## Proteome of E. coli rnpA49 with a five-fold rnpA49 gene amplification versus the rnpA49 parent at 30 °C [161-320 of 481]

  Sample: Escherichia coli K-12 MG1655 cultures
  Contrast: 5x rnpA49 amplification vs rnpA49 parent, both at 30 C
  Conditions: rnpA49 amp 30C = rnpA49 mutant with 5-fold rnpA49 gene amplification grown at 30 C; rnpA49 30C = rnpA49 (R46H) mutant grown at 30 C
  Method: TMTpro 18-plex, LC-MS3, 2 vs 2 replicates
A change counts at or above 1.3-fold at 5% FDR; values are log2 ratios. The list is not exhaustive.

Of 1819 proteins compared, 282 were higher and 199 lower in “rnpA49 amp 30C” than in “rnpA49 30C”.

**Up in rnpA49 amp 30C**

| gene | accession | log2 ratio | same direction in | q |
| --- | --- | --- | --- | --- |
| astC | C4ZZA4 | +0.7 | 2/2 | 0.0002 |
| recQ | P15043 | +0.7 | 2/2 | 0.002 |
| wecF | P56258 | +0.7 | 2/2 | 0.001 |
| ade | P31441 | +0.7 | 2/2 | 0.001 |
| tatD | P27859 | +0.7 | 2/2 | 0.0006 |
| mtlD | C4ZXJ1 | +0.7 | 2/2 | 0.0002 |
| yebV | P64503 | +0.7 | 2/2 | 0.005 |
| hemD | P09126 | +0.7 | 2/2 | 0.003 |
| yegD | P36928 | +0.7 | 2/2 | 0.008 |
| cysP | P16700 | +0.7 | 2/2 | 0.0002 |
| rimP | P0A8A8 | +0.7 | 2/2 | 0.0003 |
| htrL | P25666 | +0.7 | 2/2 | 0.003 |
| ybdR | P77316 | +0.7 | 2/2 | 0.0007 |
| cyoB | P0ABI8 | +0.7 | 2/2 | 0.0003 |
| purD | P15640 | +0.6 | 2/2 | 0.0006 |
| yihM | P32134 | +0.6 | 2/2 | 0.0007 |
| glcC | P0ACL5 | +0.6 | 2/2 | 0.01 |
| purL | P15254 | +0.6 | 2/2 | 0.0005 |
| trmA | P23003 | +0.6 | 2/2 | 0.0003 |
| recN | P05824 | +0.6 | 2/2 | 0.003 |
| ompT | P09169 | +0.6 | 2/2 | 0.003 |
| yiiQ | P32160 | +0.6 | 2/2 | 0.0008 |
| fruA | P20966 | +0.6 | 2/2 | 0.0002 |
| yqjE | P64585 | +0.6 | 2/2 | 0.005 |
| glyS | C4ZXE9 | +0.6 | 2/2 | 0.0005 |
| acs | P27550 | +0.6 | 2/2 | 0.0003 |
| menA | P32166 | +0.6 | 2/2 | 0.04 |
| nmpC | P21420 | +0.6 | 2/2 | 0.03 |
| dsbA | P0AEG4 | +0.6 | 2/2 | 0.0002 |
| ybiV | P75792 | +0.6 | 2/2 | 0.001 |
| dps | C4ZXY4 | +0.6 | 2/2 | 0.0006 |
| yihL | P0ACM9 | +0.6 | 2/2 | 0.002 |
| yciF | P21362 | +0.6 | 2/2 | 0.0003 |
| hslU | P0A6H5 | +0.6 | 2/2 | 0.0002 |
| pyrD | P0A7E1 | +0.6 | 2/2 | 0.0005 |
| mdtF | P37637 | +0.6 | 2/2 | 0.002 |
| dhaL | P76014 | +0.6 | 2/2 | 0.001 |
| yacG | B1XC77 | +0.6 | 2/2 | 0.02 |
| wecG | B1XAG6 | +0.6 | 2/2 | 0.0003 |
| pyrC | C4ZS02 | +0.6 | 2/2 | 0.001 |
| gsiA | P75796 | +0.6 | 2/2 | 0.0005 |
| nupC | P0AFF2 | +0.6 | 2/2 | 0.004 |
| purC | B1XAE8 | +0.6 | 2/2 | 0.0006 |
| clpB | P63284 | +0.6 | 2/2 | 0.0002 |
| recG | P24230 | +0.6 | 2/2 | 0.0007 |
| yddH | P76121 | +0.6 | 2/2 | 0.02 |
| rpoH | P0AGB3 | +0.6 | 2/2 | 0.002 |
| coaA | B1XBY1 | +0.6 | 2/2 | 0.001 |
| kdpA | P03959 | +0.6 | 2/2 | 0.004 |
| ppiC | P0A9L5 | +0.6 | 2/2 | 0.0002 |
| entE | P10378 | +0.6 | 2/2 | 0.0008 |
| sodA | P00448 | +0.6 | 2/2 | 0.0003 |
| yagH | P77713 | +0.6 | 2/2 | 0.003 |
| waaB | P27127 | +0.6 | 2/2 | 0.0005 |
| rhlB | C4ZZ48 | +0.6 | 2/2 | 0.0004 |
| ykgF | P77536 | +0.6 | 2/2 | 0.006 |
| purT | P33221 | +0.6 | 2/2 | 0.001 |
| hda | P69931 | +0.6 | 2/2 | 0.001 |
| pgi | B1XC24 | +0.6 | 2/2 | 0.0002 |
| thrA | P00561 | +0.6 | 2/2 | 0.001 |
| mdtE | P37636 | +0.6 | 2/2 | 0.0007 |
| fruB | P69811 | +0.6 | 2/2 | 0.0002 |
| murC | P17952 | +0.6 | 2/2 | 0.0007 |
| cyaA | P00936 | +0.6 | 2/2 | 0.001 |
| ilvG | P0DP90 | +0.6 | 2/2 | 0.01 |
| yhhW | P46852 | +0.6 | 2/2 | 0.001 |
| pitA | P0AFJ7 | +0.6 | 2/2 | 0.0005 |
| uvrC | C4ZQJ1 | +0.6 | 2/2 | 0.002 |
| yqeG | P63340 | +0.6 | 2/2 | 0.02 |
| rsfS | P0AAT6 | +0.5 | 2/2 | 0.003 |
| mraY | C4ZRI2 | +0.5 | 2/2 | 0.0006 |
| lptC | P0ADV9 | +0.5 | 2/2 | 0.002 |
| kch | P31069 | +0.5 | 2/2 | 0.001 |
| ispH | B1XBF4 | +0.5 | 2/2 | 0.001 |
| lpxH | C4ZUX2 | +0.5 | 2/2 | 0.01 |
| trxA | P0AA25 | +0.5 | 2/2 | 0.0006 |
| hemC | P06983 | +0.5 | 2/2 | 0.0009 |
| waaQ | P25742 | +0.5 | 2/2 | 0.004 |
| trmH | P0AGJ2 | +0.5 | 2/2 | 0.001 |
| suhB | P0ADG4 | +0.5 | 2/2 | 0.001 |

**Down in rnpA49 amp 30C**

| symbol | accession | log2 ratio | same direction in | q |
| --- | --- | --- | --- | --- |
| nagE | P09323 | -0.6 | 2/2 | 0.0002 |
| edd | P0ADF6 | -0.6 | 2/2 | 0.0008 |
| gnsB | P77695 | -0.6 | 2/2 | 0.0006 |
| dicA | P06966 | -0.6 | 2/2 | 0.004 |
| narQ | P27896 | -0.6 | 2/2 | 0.005 |
| chbB | P69795 | -0.6 | 2/2 | 0.002 |
| cspB | P36995 | -0.6 | 2/2 | 0.0002 |
| cspA | P0A9X9 | -0.6 | 2/2 | 0.0003 |
| corC | P0AE78 | -0.6 | 2/2 | 0.0009 |
| rbfA | B1XGX9 | -0.6 | 2/2 | 0.0003 |
| ccmF | P33927 | -0.6 | 2/2 | 0.006 |
| bioA | P12995 | -0.6 | 2/2 | 0.003 |
| ydcY | P64455 | -0.6 | 2/2 | 0.002 |
| yebY | P64506 | -0.6 | 2/2 | 0.0009 |
| pmrD | P37590 | -0.6 | 2/2 | 0.002 |
| znuC | P0A9X1 | -0.6 | 2/2 | 0.001 |
| yciN | P0AB61 | -0.6 | 2/2 | 0.0005 |
| ydcH | P0ACW6 | -0.6 | 2/2 | 0.001 |
| glgP | P0AC86 | -0.5 | 2/2 | 0.0005 |
| ycbB | P22525 | -0.5 | 2/2 | 0.003 |
| fepA | P05825 | -0.5 | 2/2 | 0.001 |
| sdhB | P07014 | -0.5 | 2/2 | 0.0005 |
| rlmC | B1X800 | -0.5 | 2/2 | 0.006 |
| trxC | P0AGG4 | -0.5 | 2/2 | 0.002 |
| clpA | P0ABH9 | -0.5 | 2/2 | 0.0003 |
| tyrS | B1XFU9 | -0.5 | 2/2 | 0.0003 |
| narH | P11349 | -0.5 | 2/2 | 0.001 |
| uspF | P37903 | -0.5 | 2/2 | 0.01 |
| ydiU | C4ZYG8 | -0.5 | 2/2 | 0.001 |
| pgm | P36938 | -0.5 | 2/2 | 0.0002 |
| scpB | P52045 | -0.5 | 2/2 | 0.005 |
| nhaB | C4ZTM7 | -0.5 | 2/2 | 0.0007 |
| rlmB | P63177 | -0.5 | 2/2 | 0.001 |
| betT | P0ABC9 | -0.5 | 2/2 | 0.0009 |
| pykA | P21599 | -0.5 | 2/2 | 0.0003 |
| dmsD | P69853 | -0.5 | 2/2 | 0.03 |
| dusC | P33371 | -0.5 | 2/2 | 0.004 |
| ompA | P0A910 | -0.5 | 2/2 | 0.009 |
| gabT | P22256 | -0.5 | 2/2 | 0.005 |
| btuR | P0A9H5 | -0.5 | 2/2 | 0.001 |
| ydjA | P0ACY1 | -0.5 | 2/2 | 0.0008 |
| yfeY | P76537 | -0.5 | 2/2 | 0.002 |
| dppF | P37313 | -0.5 | 2/2 | 0.001 |
| cutC | P67826 | -0.5 | 2/2 | 0.004 |
| rnd | P09155 | -0.5 | 2/2 | 0.002 |
| betB | P17445 | -0.5 | 2/2 | 0.0006 |
| etk | P38134 | -0.5 | 2/2 | 0.009 |
| ydgA | P77804 | -0.5 | 2/2 | 0.0003 |
| acpP | C4ZS34 | -0.5 | 2/2 | 0.0003 |
| pliG | P76002 | -0.5 | 2/2 | 0.002 |
| aroG | P0AB91 | -0.5 | 2/2 | 0.002 |
| paeA | P0AE45 | -0.5 | 2/2 | 0.001 |
| msrC | P76270 | -0.5 | 2/2 | 0.004 |
| yecM | P52007 | -0.5 | 2/2 | 0.008 |
| xdhD | Q46814 | -0.5 | 2/2 | 0.007 |
| csrA | P69913 | -0.5 | 2/2 | 0.0005 |
| eco | C4ZU52 | -0.5 | 2/2 | 0.001 |
| yciH | P08245 | -0.5 | 2/2 | 0.03 |
| emrA | P27303 | -0.5 | 2/2 | 0.0007 |
| otsA | P31677 | -0.5 | 2/2 | 0.0006 |
| pdxK | C4ZVU9 | -0.5 | 2/2 | 0.001 |
| ucpA | P37440 | -0.5 | 2/2 | 0.005 |
| ndk | P0A763 | -0.5 | 2/2 | 0.001 |
| hxpB | P77247 | -0.5 | 2/2 | 0.001 |
| rplN | B1X6G2 | -0.5 | 2/2 | 0.0004 |
| rne | P21513 | -0.5 | 2/2 | 0.0004 |
| uspG | P39177 | -0.4 | 2/2 | 0.007 |
| intZ | P76542 | -0.4 | 2/2 | 0.02 |
| sufA | P77667 | -0.4 | 2/2 | 0.02 |
| mlaA | P76506 | -0.4 | 2/2 | 0.002 |
| ccmE | P69490 | -0.4 | 2/2 | 0.001 |
| sbcB | P04995 | -0.4 | 2/2 | 0.02 |
| ydiH | P64476 | -0.4 | 2/2 | 0.03 |
| nadE | C4ZZ96 | -0.4 | 2/2 | 0.0005 |
| ybaV | P0AAR8 | -0.4 | 2/2 | 0.005 |
| tolR | P0ABV6 | -0.4 | 2/2 | 0.0008 |
| rsuA | P0AA43 | -0.4 | 2/2 | 0.002 |
| fabD | P0AAI9 | -0.4 | 2/2 | 0.0005 |
| hypE | P24193 | -0.4 | 2/2 | 0.04 |
| ycfP | C4ZS48 | -0.4 | 2/2 | 0.0007 |